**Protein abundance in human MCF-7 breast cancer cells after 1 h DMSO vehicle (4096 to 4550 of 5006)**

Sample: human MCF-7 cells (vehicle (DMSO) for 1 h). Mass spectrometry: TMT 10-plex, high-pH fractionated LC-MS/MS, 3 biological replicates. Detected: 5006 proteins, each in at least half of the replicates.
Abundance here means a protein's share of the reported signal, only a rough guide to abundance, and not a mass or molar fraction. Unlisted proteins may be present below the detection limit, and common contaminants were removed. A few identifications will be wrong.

Unconventional myosin-XIX (MYO19): 16 ppm; Diacylglycerol lipase-beta (DAGLB): 16 ppm; TATA box-binding protein-like 1 (TBPL1): 16 ppm; BOS complex subunit NCLN (NCLN): 16 ppm; Elongin-A (ELOA): 16 ppm; Ribonuclease P protein subunit p29 (POP4): 16 ppm; Methylmalonyl-CoA epimerase, mitochondrial (MCEE): 16 ppm; Erlin-1 (ERLIN1): 16 ppm; Protein LRATD2 (LRATD2): 16 ppm; Phosphatase and actin regulator 4 (PHACTR4): 16 ppm; Tetratricopeptide repeat protein 33 (TTC33): 16 ppm; Erythroid differentiation-related factor 1 (EDRF1): 16 ppm; Acetyl-coenzyme A synthetase, cytoplasmic (ACSS2): 16 ppm; Cytochrome c oxidase assembly factor 3 homolog, mitochondrial (COA3): 16 ppm; Mediator of RNA polymerase II transcription subunit 6 (MED6): 16 ppm; Integrator complex subunit 4 (INTS4): 16 ppm; Cytohesin-3 (CYTH3): 16 ppm; E1A-binding protein p400 (EP400): 16 ppm; Activator of basal transcription 1 (ABT1): 16 ppm; Box C/D snoRNA protein 1 (ZNHIT6): 16 ppm; DNA replication complex GINS protein PSF2 (GINS2): 16 ppm; Translocation protein SEC62 (SEC62): 16 ppm; Transmembrane protein 214 (TMEM214): 16 ppm.
Lysosomal acid lipase/cholesteryl ester hydrolase (LIPA): 16 ppm; Phospholipid scramblase 1 (PLSCR1): 16 ppm; Sodium-dependent multivitamin transporter (SLC5A6): 16 ppm; ATPase family gene 2 protein homolog B (AFG2B): 16 ppm; Vesicle transport through interaction with t-SNAREs homolog 1A (VTI1A): 16 ppm; Serine/threonine-protein kinase TNNI3K (TNNI3K): 16 ppm; CDK5 regulatory subunit-associated protein 2 (CDK5RAP2): 16 ppm; SH3 domain-binding protein 5 (SH3BP5): 16 ppm; Vang-like protein 1 (VANGL1): 16 ppm; Reticulocalbin-1 (RCN1): 16 ppm; DnaJ homolog subfamily C member 21 (DNAJC21): 16 ppm; Serine/threonine-protein phosphatase 2A 65 kDa regulatory subunit A beta isoform (PPP2R1B): 16 ppm; Glutathione-specific gamma-glutamylcyclotransferase 2 (CHAC2): 16 ppm; DNA polymerase epsilon catalytic subunit A (POLE): 16 ppm; RNA binding protein fox-1 homolog 2 (RBFOX2): 16 ppm; Zinc fingers and homeoboxes protein 1 (ZHX1): 15 ppm; E3 ubiquitin-protein ligase ARIH2 (ARIH2): 15 ppm; Coiled-coil domain-containing protein 85B (CCDC85B): 15 ppm; Pumilio homolog 2 (PUM2): 15 ppm; Baculoviral IAP repeat-containing protein 2 (BIRC2): 15 ppm; Bromodomain-containing protein 1 (BRD1): 15 ppm; Coiled-coil-helix-coiled-coil-helix domain-containing protein 5 (CHCHD5): 15 ppm; Golgi pH regulator B (GPR89B): 15 ppm.
Uncharacterized protein CXorf38 (CXorf38): 15 ppm; Ubiquitin carboxyl-terminal hydrolase 24 (USP24): 15 ppm; Mannosyl-oligosaccharide 1,2-alpha-mannosidase IB (MAN1A2): 15 ppm; Divergent protein kinase domain 2A (DIPK2A): 15 ppm; Monocarboxylate transporter 1 (SLC16A1): 15 ppm; GPALPP motifs-containing protein 1 (GPALPP1): 15 ppm; MORF4 family-associated protein 1 (MRFAP1): 15 ppm; Autophagy-related protein 9A (ATG9A): 15 ppm; NADH dehydrogenase [ubiquinone] 1 alpha subcomplex subunit 11 (NDUFA11): 15 ppm; G patch domain-containing protein 11 (GPATCH11): 15 ppm; Mediator of RNA polymerase II transcription subunit 18 (MED18): 15 ppm; Phosphorylase b kinase gamma catalytic chain, liver/testis isoform (PHKG2): 15 ppm; Protein O-glucosyltransferase 1 (POGLUT1): 15 ppm; Disks large-associated protein 5 (DLGAP5): 15 ppm; Msx2-interacting protein (SPEN): 15 ppm; Rho guanine nucleotide exchange factor 2 (ARHGEF2): 15 ppm; Dedicator of cytokinesis protein 8 (DOCK8): 15 ppm; E3 ubiquitin-protein ligase Hakai (CBLL1): 15 ppm; DEP domain-containing mTOR-interacting protein (DEPTOR): 15 ppm; Switch-associated protein 70 (SWAP70): 15 ppm; Nuclear transcription factor Y subunit beta (NFYB): 15 ppm; Nectin-1 (NECTIN1): 15 ppm; Constitutive coactivator of peroxisome proliferator-activated receptor gamma (FAM120B): 15 ppm.
Ribokinase (RBKS): 15 ppm; Guanine nucleotide-binding protein subunit beta-4 (GNB4): 15 ppm; cAMP-dependent protein kinase type II-beta regulatory subunit (PRKAR2B): 15 ppm; Mitochondrial thiamine pyrophosphate carrier (SLC25A19): 15 ppm; Testis-specific Y-encoded-like protein 5 (TSPYL5): 15 ppm; Single Ig IL-1-related receptor (SIGIRR): 15 ppm; Tyrosine-protein kinase Lyn (LYN): 15 ppm; Actin-related protein 6 (ACTR6): 15 ppm; Large ribosomal subunit protein uL24m (MRPL24): 15 ppm; Claudin domain-containing protein 1 (CLDND1): 15 ppm; G protein-regulated inducer of neurite outgrowth 1 (GPRIN1): 15 ppm; Polycomb protein EED (EED): 15 ppm; Protein lin-7 homolog A (LIN7A): 15 ppm; Protein pelota homolog (PELO): 15 ppm; Mitochondrial fission regulator 1 (MTFR1): 15 ppm; Protein FAM168A (FAM168A): 15 ppm; Zinc finger protein 609 (ZNF609): 15 ppm; Kinesin heavy chain isoform 5C (KIF5C): 15 ppm; P2X purinoceptor 4 (P2RX4): 15 ppm; Breakpoint cluster region protein (BCR): 15 ppm; Tumor necrosis factor receptor superfamily member 12A (TNFRSF12A): 15 ppm; F-box/LRR-repeat protein 18 (FBXL18): 15 ppm; PAXIP1-associated glutamate-rich protein 1 (PAGR1): 15 ppm.
Autophagy protein 5 (ATG5): 15 ppm; Transcriptional coactivator YAP1 (YAP1): 15 ppm; Protein diaphanous homolog 2 (DIAPH2): 15 ppm; Transcription initiation factor TFIID subunit 12 (TAF12): 15 ppm; tRNA (adenine(58)-N(1))-methyltransferase catalytic subunit TRMT61A (TRMT61A): 15 ppm; Protoporphyrinogen oxidase (PPOX): 15 ppm; Acyl-CoA-binding domain-containing protein 6 (ACBD6): 15 ppm; Activating signal cointegrator 1 (TRIP4): 15 ppm; Vacuolar protein sorting-associated protein 37B (VPS37B): 15 ppm; Acyl-coenzyme A thioesterase 2, mitochondrial (ACOT2): 15 ppm; F-box only protein 2 (FBXO2): 15 ppm; Alpha-ketoglutarate dehydrogenase component 4 (KGD4): 15 ppm; tRNA (34-2'-O)-methyltransferase regulator WDR6 (WDR6): 15 ppm; DDB1- and CUL4-associated factor 11 (DCAF11): 15 ppm; SLIT-ROBO Rho GTPase-activating protein 1 (SRGAP1): 15 ppm; FYVE, RhoGEF and PH domain-containing protein 4 (FGD4): 15 ppm; Uncharacterized protein C1orf50 (C1orf50): 15 ppm; Lysine-specific demethylase 6A (KDM6A): 15 ppm; Zinc finger protein 280C (ZNF280C): 15 ppm; BAG family molecular chaperone regulator 4 (BAG4): 15 ppm; Dimethyladenosine transferase 2, mitochondrial (TFB2M): 14 ppm; Myotubularin-related protein 12 (MTMR12): 14 ppm; Membrane-associated guanylate kinase, WW and PDZ domain-containing protein 1 (MAGI1): 14 ppm.
Cyclin-dependent kinase 12 (CDK12): 14 ppm; E3 ubiquitin-protein ligase TRIM21 (TRIM21): 14 ppm; Small RNA 2'-O-methyltransferase (HENMT1): 14 ppm; Condensin-2 complex subunit G2 (NCAPG2): 14 ppm; 2-(3-amino-3-carboxypropyl)histidine synthase subunit 1 (DPH1): 14 ppm; Forkhead box protein P1 (FOXP1): 14 ppm; PHD finger protein 3 (PHF3): 14 ppm; Sentrin-specific protease 6 (SENP6): 14 ppm; TAF6-like RNA polymerase II p300/CBP-associated factor-associated factor 65 kDa subunit 6L (TAF6L): 14 ppm; High affinity cationic amino acid transporter 1 (SLC7A1): 14 ppm; mRNA-decapping enzyme 1B (DCP1B): 14 ppm; Squalene monooxygenase (SQLE): 14 ppm; Phosphatidylinositol 4-kinase type 2-beta (PI4K2B): 14 ppm; STAGA complex 65 subunit gamma (SUPT7L): 14 ppm; Splicing factor, arginine/serine-rich 19 (SCAF1): 14 ppm; Cdc42-interacting protein 4 (TRIP10): 14 ppm; CREB-regulated transcription coactivator 1 (CRTC1): 14 ppm; 2-hydroxyacyl-CoA lyase 2 (ILVBL): 14 ppm; Tripartite motif-containing protein 44 (TRIM44): 14 ppm; WASH complex subunit 2C (WASHC2C): 14 ppm; NADH dehydrogenase [ubiquinone] 1 beta subcomplex subunit 9 (NDUFB9): 14 ppm; Atrophin-1 (ATN1): 14 ppm; Transmembrane protein 115 (TMEM115): 14 ppm.
ATP-dependent RNA helicase DDX19B (DDX19B): 14 ppm; Ras GTPase-activating protein 1 (RASA1): 14 ppm; Oxysterol-binding protein-related protein 1 (OSBPL1A): 14 ppm; DNA ligase 3 (LIG3): 14 ppm; ATP-dependent RNA helicase DDX51 (DDX51): 14 ppm; Integrator complex subunit 1 (INTS1): 14 ppm; Smoothelin (SMTN): 14 ppm; Pleckstrin homology-like domain family A member 3 (PHLDA3): 14 ppm; Nucleotide triphosphate diphosphatase NUDT15 (NUDT15): 14 ppm; 2-(3-amino-3-carboxypropyl)histidine synthase subunit 2 (DPH2): 14 ppm; Protein FAM98C (FAM98C): 14 ppm; Unhealthy ribosome biogenesis protein 2 homolog (URB2): 14 ppm; PHD finger protein 10 (PHF10): 14 ppm; Peroxisomal membrane protein 11B (PEX11B): 14 ppm; Pleckstrin homology domain-containing family A member 6 (PLEKHA6): 14 ppm; Serine/threonine-protein kinase 25 (STK25): 14 ppm; Ribosyldihydronicotinamide dehydrogenase [quinone] (NQO2): 14 ppm; Selenocysteine lyase (SCLY): 14 ppm; E3 ubiquitin-protein ligase TRIM11 (TRIM11): 14 ppm; DnaJ homolog subfamily C member 10 (DNAJC10): 14 ppm; Dedicator of cytokinesis protein 7 (DOCK7): 14 ppm; DnaJ homolog subfamily C member 15 (DNAJC15): 14 ppm; Protein phosphatase EYA3 (EYA3): 14 ppm.
EKC/KEOPS complex subunit TPRKB (TPRKB): 14 ppm; Menin (MEN1): 14 ppm; BLOC-1-related complex subunit 7 (BORCS7): 14 ppm; Trafficking protein particle complex subunit 8 (TRAPPC8): 14 ppm; Endoplasmic reticulum-Golgi intermediate compartment protein 3 (ERGIC3): 14 ppm; Mediator of RNA polymerase II transcription subunit 4 (MED4): 14 ppm; Transmembrane protein 263 (TMEM263): 14 ppm; tRNA (guanine(26)-N(2))-dimethyltransferase (TRMT1): 14 ppm; Lipid droplet assembly factor 1 (LDAF1): 14 ppm; Doublecortin domain-containing protein 2 (DCDC2): 14 ppm; Zinc finger protein 703 (ZNF703): 14 ppm; Frizzled-6 (FZD6): 14 ppm; Pyruvate kinase PKLR (PKLR): 14 ppm; Protein O-mannosyl-transferase TMTC3 (TMTC3): 14 ppm; ATP-dependent RNA helicase DHX33 (DHX33): 14 ppm; T-cell immunomodulatory protein (ITFG1): 14 ppm; Transmembrane emp24 domain-containing protein 1 (TMED1): 14 ppm; LysM and putative peptidoglycan-binding domain-containing protein 2 (LYSMD2): 14 ppm; Zinc fingers and homeoboxes protein 3 (ZHX3): 13 ppm; Ferredoxin-2, mitochondrial (FDX2): 13 ppm; DNA-directed RNA polymerase III subunit RPC2 (POLR3B): 13 ppm; Bifunctional arginine demethylase and lysyl-hydroxylase JMJD6 (JMJD6): 13 ppm; Spatacsin (SPG11): 13 ppm.
GDH/6PGL endoplasmic bifunctional protein (H6PD): 13 ppm; Ataxin-1 (ATXN1): 13 ppm; U8 snoRNA-decapping enzyme (NUDT16): 13 ppm; Peroxisomal bifunctional enzyme (EHHADH): 13 ppm; Metaxin-3 (MTX3): 13 ppm; GRB10-interacting GYF protein 1 (GIGYF1): 13 ppm; UMP-CMP kinase 2, mitochondrial (CMPK2): 13 ppm; Serine/threonine-protein kinase Nek7 (NEK7): 13 ppm; Zinc finger CCCH domain-containing protein 8 (ZC3H8): 13 ppm; Dolichyl-diphosphooligosaccharide--protein glycosyltransferase subunit STT3B (STT3B): 13 ppm; Mediator of RNA polymerase II transcription subunit 13-like (MED13L): 13 ppm; Trafficking protein particle complex subunit 6A (TRAPPC6A): 13 ppm; Leucine-rich repeat-containing protein 41 (LRRC41): 13 ppm; Calcium/calmodulin-dependent protein kinase kinase 2 (CAMKK2): 13 ppm; Rho-related BTB domain-containing protein 3 (RHOBTB3): 13 ppm; Ribosomal protein eL22-like (RPL22L1): 13 ppm; Amyloid protein-binding protein 2 (APPBP2): 13 ppm; Glomulin (GLMN): 13 ppm; Ankyrin repeat and LEM domain-containing protein 2 (ANKLE2): 13 ppm; Mitotic checkpoint serine/threonine-protein kinase BUB1 beta (BUB1B): 13 ppm; Ubiquitin carboxyl-terminal hydrolase MINDY-3 (MINDY3): 13 ppm; Catechol O-methyltransferase domain-containing protein 1 (COMTD1): 13 ppm; ARF GTPase-activating protein GIT2 (GIT2): 13 ppm.
SWI/SNF-related matrix-associated actin-dependent regulator of chromatin subfamily D member 1 (SMARCD1): 13 ppm; Mitochondrial import inner membrane translocase subunit Tim10 B (TIMM10B): 13 ppm; PAS domain-containing serine/threonine-protein kinase (PASK): 13 ppm; Uncharacterized protein C1orf198 (C1orf198): 13 ppm; Protein ELYS (AHCTF1): 13 ppm; Tyrosine-protein kinase FRK (FRK): 13 ppm; tRNA (32-2'-O)-methyltransferase regulator THADA (THADA): 13 ppm; WD repeat-containing protein 46 (WDR46): 13 ppm; V-type proton ATPase subunit D (ATP6V1D): 13 ppm; Cyclin-dependent kinase 9 (CDK9): 13 ppm; Arf-GAP with Rho-GAP domain, ANK repeat and PH domain-containing protein 1 (ARAP1): 13 ppm; Chronophin (PDXP): 13 ppm; Zinc finger MYM-type protein 4 (ZMYM4): 13 ppm; GDP-fucose protein O-fucosyltransferase 1 (POFUT1): 13 ppm; Inositol polyphosphate-5-phosphatase A (INPP5A): 13 ppm; Rootletin (CROCC): 13 ppm; Insulin-like growth factor 2 mRNA-binding protein 2 (IGF2BP2): 13 ppm; Lipid droplet-regulating VLDL assembly factor AUP1 (AUP1): 13 ppm; Ashwin (C2orf49): 13 ppm; Mediator of RNA polymerase II transcription subunit 31 (MED31): 13 ppm; Oxysterol-binding protein-related protein 5 (OSBPL5): 13 ppm; 3'-5' exoribonuclease 1 (ERI1): 13 ppm; Sulfotransferase 1A3 (SULT1A3): 13 ppm.
Histone-lysine N-methyltransferase SMYD3 (SMYD3): 13 ppm; Target of EGR1 protein 1 (TOE1): 13 ppm; Integrator complex subunit 6 (INTS6): 13 ppm; Phospholipase A and acyltransferase 3 (PLAAT3): 13 ppm; Autophagy-related protein 101 (ATG101): 12 ppm; Sorting nexin-30 (SNX30): 12 ppm; Zinc finger MIZ domain-containing protein 1 (ZMIZ1): 12 ppm; Protein kinase C alpha type (PRKCA): 12 ppm; TBC1 domain family member 2A (TBC1D2): 12 ppm; 1-phosphatidylinositol 4,5-bisphosphate phosphodiesterase delta-3 (PLCD3): 12 ppm; Pterin-4-alpha-carbinolamine dehydratase 2 (PCBD2): 12 ppm; Peroxisomal biogenesis factor 3 (PEX3): 12 ppm; Vacuolar protein sorting-associated protein 16 homolog (VPS16): 12 ppm; Tonsoku-like protein (TONSL): 12 ppm; Testis-expressed protein 2 (TEX2): 12 ppm; Trafficking protein particle complex subunit 13 (TRAPPC13): 12 ppm; REST corepressor 3 (RCOR3): 12 ppm; Neurofibromin (NF1): 12 ppm; Antiviral innate immune response effector IFIT1 (IFIT1): 12 ppm; DNA/RNA-binding protein KIN17 (KIN): 12 ppm; DDB1- and CUL4-associated factor 5 (DCAF5): 12 ppm; Cyclin-H (CCNH): 12 ppm; Protein phosphatase 1F (PPM1F): 12 ppm.
Histone-lysine N-methyltransferase 2B (KMT2B): 12 ppm; Protein YIPF3 (YIPF3): 12 ppm; Cell adhesion molecule 1 (CADM1): 12 ppm; Cell growth-regulating nucleolar protein (LYAR): 12 ppm; Intraflagellar transport protein 20 homolog (IFT20): 12 ppm; mRNA decay activator protein ZFP36L2 (ZFP36L2): 12 ppm; Ubiquitin-conjugating enzyme E2 G2 (UBE2G2): 12 ppm; Beta-catenin-interacting protein 1 (CTNNBIP1): 12 ppm; Homeobox protein TGIF1 (TGIF1): 12 ppm; Surfeit locus protein 2 (SURF2): 12 ppm; Translation initiation factor IF-3, mitochondrial (MTIF3): 12 ppm; Semaphorin-3C (SEMA3C): 12 ppm; Glucose 1,6-bisphosphate synthase (PGM2L1): 12 ppm; Peroxisomal membrane protein PEX13 (PEX13): 12 ppm; Sorting nexin-29 (SNX29): 12 ppm; Transcription initiation factor TFIID subunit 9 (TAF9): 12 ppm; Transmembrane protein 106B (TMEM106B): 12 ppm; GPN-loop GTPase 3 (GPN3): 12 ppm; E3 ubiquitin-protein transferase RMND5A (RMND5A): 12 ppm; TELO2-interacting protein 2 (TTI2): 12 ppm; Leucine-rich repeat-containing protein 58 (LRRC58): 12 ppm; Muskelin (MKLN1): 12 ppm; G2/mitotic-specific cyclin-B1 (CCNB1): 12 ppm.
NHS-like protein 1 (NHSL1): 12 ppm; Coiled-coil domain-containing protein 91 (CCDC91): 12 ppm; Atlastin-2 (ATL2): 12 ppm; Transcription factor SOX-13 (SOX13): 12 ppm; Peroxisomal membrane protein 11A (PEX11A): 12 ppm; Calcium/calmodulin-dependent protein kinase type 1D (CAMK1D): 12 ppm; MARVEL domain-containing protein 2 (MARVELD2): 12 ppm; SH3 domain-containing kinase-binding protein 1 (SH3KBP1): 12 ppm; DCN1-like protein 5 (DCUN1D5): 12 ppm; Intracellular hyaluronan-binding protein 4 (HABP4): 12 ppm; Rho-related GTP-binding protein RhoF (RHOF): 12 ppm; Triple functional domain protein (TRIO): 12 ppm; Quinone oxidoreductase PIG3 (TP53I3): 12 ppm; GON-4-like protein (GON4L): 12 ppm; Protein Mis18-alpha (MIS18A): 12 ppm; Casein kinase I isoform gamma-1 (CSNK1G1): 12 ppm; Uridine-cytidine kinase 1 (UCK1): 12 ppm; ATP-binding cassette sub-family B member 6 (ABCB6): 12 ppm; Tumor protein p63-regulated gene 1-like protein (TPRG1L): 12 ppm; cGMP-specific 3',5'-cyclic phosphodiesterase (PDE5A): 12 ppm; Coiled-coil domain-containing protein 71L (CCDC71L): 12 ppm; Histone deacetylase 3 (HDAC3): 12 ppm; Induced myeloid leukemia cell differentiation protein Mcl-1 (MCL1): 12 ppm.
Ubiquitin/ISG15-conjugating enzyme E2 L6 (UBE2L6): 12 ppm; Elongator complex protein 4 (ELP4): 12 ppm; Phosphatidylinositol 4-phosphate 3-kinase C2 domain-containing subunit alpha (PIK3C2A): 12 ppm; Uroporphyrinogen-III synthase (Mgu): 12 ppm; Protein TASOR 2 (TASOR2): 12 ppm; NAD-capped RNA hydrolase NUDT12 (NUDT12): 12 ppm; E3 ubiquitin-protein ligase NEDD4-like (NEDD4L): 12 ppm; Transcription elongation factor SPT4 (SUPT4H1): 12 ppm; Cullin-7 (CUL7): 12 ppm; Transcription cofactor vestigial-like protein 4 (VGLL4): 12 ppm; Kinesin-like protein KIF3A (KIF3A): 12 ppm; Cell division cycle protein 27 homolog (CDC27): 11 ppm; Ribosomal RNA-processing protein 7 homolog A (RRP7A): 11 ppm; ATP synthase subunit s, mitochondrial (DMAC2L): 11 ppm; Apolipoprotein L2 (APOL2): 11 ppm; Leukocyte receptor cluster member 8 (LENG8): 11 ppm; Chromodomain-helicase-DNA-binding protein 3 (CHD3): 11 ppm; Zinc finger protein 830 (ZNF830): 11 ppm; Golgi membrane protein 1 (GOLM1): 11 ppm; BTB/POZ domain-containing protein 1 (BTBD1): 11 ppm; Nectin-4 (NECTIN4): 11 ppm; DNA repair protein XRCC3 (XRCC3): 11 ppm; Ras-related protein R-Ras2 (RRAS2): 11 ppm.
Homeobox protein PKNOX1 (PKNOX1): 11 ppm; Sodium/hydrogen exchanger 1 (SLC9A1): 11 ppm; Splicing factor Cactin (CACTIN): 11 ppm; Serine incorporator 1 (SERINC1): 11 ppm; WD repeat and FYVE domain-containing protein 1 (WDFY1): 11 ppm; Suppressor APC domain-containing protein 2 (SAPCD2): 11 ppm; Polyhomeotic-like protein 3 (PHC3): 11 ppm; Serpin B9 (SERPINB9): 11 ppm; DnaJ homolog subfamily C member 12 (DNAJC12): 11 ppm; LEM domain-containing protein 2 (LEMD2): 11 ppm; Adenosine 5'-monophosphoramidase HINT3 (HINT3): 11 ppm; EEF1A lysine methyltransferase 2 (EEF1AKMT2): 11 ppm; VPS35 endosomal protein-sorting factor-like (VPS35L): 11 ppm; Protein SCO2 homolog, mitochondrial (SCO2): 11 ppm; Protein YIPF6 (YIPF6): 11 ppm; Squalene synthase (FDFT1): 11 ppm; LIM domain-containing protein ajuba (AJUBA): 11 ppm; Ran-binding protein 6 (RANBP6): 11 ppm; SWI/SNF-related matrix-associated actin-dependent regulator of chromatin subfamily A member 2 (SMARCA2): 11 ppm; Synaptotagmin-1 (SYT1): 11 ppm; Long-chain fatty acid transport protein 3 (SLC27A3): 11 ppm; TBC1 domain family member 17 (TBC1D17): 11 ppm; CDKN2A-interacting protein (CDKN2AIP): 11 ppm.
AT-rich interactive domain-containing protein 1B (ARID1B): 11 ppm; Mitochondrial fission regulator 1-like (MTFR1L): 11 ppm; Trimethylguanosine synthase (TGS1): 11 ppm; Sulfiredoxin-1 (SRXN1): 11 ppm; Retinal rod rhodopsin-sensitive cGMP 3',5'-cyclic phosphodiesterase subunit delta (PDE6D): 11 ppm; Integrator complex subunit 15 (INTS15): 11 ppm; Alpha/beta hydrolase domain-containing protein 17C (ABHD17C): 11 ppm; Sorting nexin-7 (SNX7): 11 ppm; Zinc finger protein 687 (ZNF687): 11 ppm; Chromodomain Y-like protein (CDYL): 11 ppm; F-box only protein 21 (FBXO21): 11 ppm; Ataxin-7 (ATXN7): 11 ppm; Leucine-rich repeat and WD repeat-containing protein 1 (LRWD1): 11 ppm; Dymeclin (DYM): 11 ppm; Zinc finger C3HC-type protein 1 (ZC3HC1): 11 ppm; Gamma-tubulin complex component 5 (TUBGCP5): 11 ppm; RING-type E3 ubiquitin-protein ligase PPIL2 (PPIL2): 11 ppm; Zinc finger protein 593 (ZNF593): 11 ppm; Bromodomain-containing protein 7 (BRD7): 11 ppm; E3 ubiquitin-protein ligase ZFP91 (ZFP91): 11 ppm; Cytotoxic granule associated RNA binding protein TIA1 (TIA1): 11 ppm; G1/S-specific cyclin-D3 (CCND3): 11 ppm; RAF proto-oncogene serine/threonine-protein kinase (RAF1): 11 ppm.
Nuclear factor related to kappa-B-binding protein (NFRKB): 11 ppm; DISP complex protein LRCH3 (LRCH3): 11 ppm; WAS/WASL-interacting protein family member 2 (WIPF2): 11 ppm; Splicing factor ESS-2 homolog (ESS2): 11 ppm; POU domain, class 2, transcription factor 1 (POU2F1): 11 ppm; Copper-transporting ATPase 1 (ATP7A): 11 ppm; Upstream stimulatory factor 2 (USF2): 10 ppm; Syndetin (VPS50): 10 ppm; Hyaluronan mediated motility receptor (HMMR): 10 ppm; Intersectin-1 (ITSN1): 10 ppm; Arginine/serine-rich protein PNISR (PNISR): 10 ppm; Non-homologous end-joining factor 1 (NHEJ1): 10 ppm; Cyclin-Y-like protein 1 (CCNYL1): 10 ppm; NADH dehydrogenase [ubiquinone] 1 alpha subcomplex assembly factor 3 (NDUFAF3): 10 ppm; GATOR2 complex protein MIOS (MIOS): 10 ppm; Ubiquitin carboxyl-terminal hydrolase BAP1 (BAP1): 10 ppm; Uncharacterized protein C6orf132 (C6orf132): 10 ppm; Serine/threonine-protein kinase greatwall (MASTL): 10 ppm; Torsin-3A (TOR3A): 10 ppm; TBC1 domain family member 7 (TBC1D7): 10 ppm; Probable ATP-dependent RNA helicase DDX52 (DDX52): 10 ppm; Protein transport protein Sec24B (SEC24B): 10 ppm; Elongator complex protein 3 (ELP3): 10 ppm.
Small kinetochore-associated protein (KNSTRN): 10 ppm; Outer mitochondrial transmembrane helix translocase (ATAD1): 10 ppm; Rab proteins geranylgeranyltransferase component A 1 (CHM): 10 ppm; Inositol 1,4,5-trisphosphate-gated calcium channel ITPR3 (ITPR3): 10 ppm; Protein adenylyltransferase SelO, mitochondrial (SELENOO): 10 ppm; Synaptotagmin-like protein 1 (SYTL1): 10 ppm; Folylpolyglutamate synthase, mitochondrial (FPGS): 10 ppm; Peroxisomal acyl-coenzyme A oxidase 3 (ACOX3): 10 ppm; Diacylglycerol kinase zeta (DGKZ): 10 ppm; Serine/threonine-protein kinase Chk2 (CHEK2): 10 ppm; Mediator of RNA polymerase II transcription subunit 10 (MED10): 10 ppm; MAP7 domain-containing protein 3 (MAP7D3): 10 ppm; RUN and FYVE domain-containing protein 2 (RUFY2): 10 ppm; Inhibitor of nuclear factor kappa-B kinase subunit beta (IKBKB): 10 ppm; Mannosyl-oligosaccharide 1,2-alpha-mannosidase IA (MAN1A1): 10 ppm; E3 ubiquitin-protein ligase NEDD4 (NEDD4): 9.9 ppm; RasGAP-activating-like protein 1 (RASAL1): 9.9 ppm; Kelch repeat and BTB domain-containing protein 2 (KBTBD2): 9.9 ppm; Adrenocortical dysplasia protein homolog (ACD): 9.9 ppm; Protein RER1 (RER1): 9.9 ppm; Sideroflexin-3 (SFXN3): 9.9 ppm; Glutaredoxin-2, mitochondrial (GLRX2): 9.9 ppm; Iron-sulfur clusters transporter ABCB7, mitochondrial (ABCB7): 9.9 ppm.
Transcription factor SPT20 homolog (SUPT20H): 9.8 ppm; Glucocorticoid modulatory element-binding protein 1 (GMEB1): 9.8 ppm; TraB domain-containing protein (TRABD): 9.8 ppm; Regulator of G-protein signaling 10 (RGS10): 9.8 ppm; Multiple PDZ domain protein (MPDZ): 9.8 ppm; Ethanolamine kinase 1 (ETNK1): 9.7 ppm; N(6)-adenosine-methyltransferase non-catalytic subunit METTL14 (METTL14): 9.7 ppm; Regulatory factor X-associated protein (RFXAP): 9.7 ppm; Ganglioside-induced differentiation-associated protein 2 (GDAP2): 9.7 ppm; Mitochondrial carrier homolog 1 (MTCH1): 9.7 ppm; R3H domain-containing protein 1 (R3HDM1): 9.7 ppm; Cyclin-T1 (CCNT1): 9.7 ppm; Mitochondrial basic amino acids transporter (SLC25A29): 9.7 ppm; tRNA 2'-phosphotransferase 1 (TRPT1): 9.7 ppm; Transcription initiation factor TFIID subunit 5 (TAF5): 9.7 ppm; Antigen peptide transporter 1 (TAP1): 9.6 ppm; Centromere protein S (CENPS): 9.6 ppm; Zinc finger protein 346 (ZNF346): 9.6 ppm; Sister chromatid cohesion protein DCC1 (DSCC1): 9.6 ppm; Protein polybromo-1 (PBRM1): 9.6 ppm; General transcription factor IIH subunit 1 (GTF2H1): 9.6 ppm; Grainyhead-like protein 1 homolog (GRHL1): 9.6 ppm; Coiled-coil domain-containing protein 85C (CCDC85C): 9.6 ppm.
E3 ubiquitin-protein ligase RING2 (RNF2): 9.5 ppm; Centromere protein U (CENPU): 9.5 ppm; Pleckstrin homology domain-containing family M member 2 (PLEKHM2): 9.5 ppm; Mismatch repair endonuclease PMS2 (PMS2): 9.5 ppm; Ran-binding protein 9 (RANBP9): 9.5 ppm; Mitochondrial peptide methionine sulfoxide reductase (MSRA): 9.4 ppm; Protein unc-13 homolog D (UNC13D): 9.4 ppm; FAST kinase domain-containing protein 5, mitochondrial (FASTKD5): 9.4 ppm; F-box/LRR-repeat protein 15 (FBXL15): 9.4 ppm; Golgi-resident adenosine 3',5'-bisphosphate 3'-phosphatase (BPNT2): 9.4 ppm; cAMP-dependent protein kinase type I-beta regulatory subunit (PRKAR1B): 9.4 ppm; TRIO and F-actin-binding protein (TRIOBP): 9.3 ppm; NEDD4-like E3 ubiquitin-protein ligase WWP2 (WWP2): 9.3 ppm; Rho guanine nucleotide exchange factor 18 (ARHGEF18): 9.3 ppm; KH homology domain-containing protein 4 (KHDC4): 9.3 ppm; RAB11-binding protein RELCH (RELCH): 9.3 ppm; Numb-like protein (NUMBL): 9.3 ppm; Ferritin light chain (FTL): 9.3 ppm.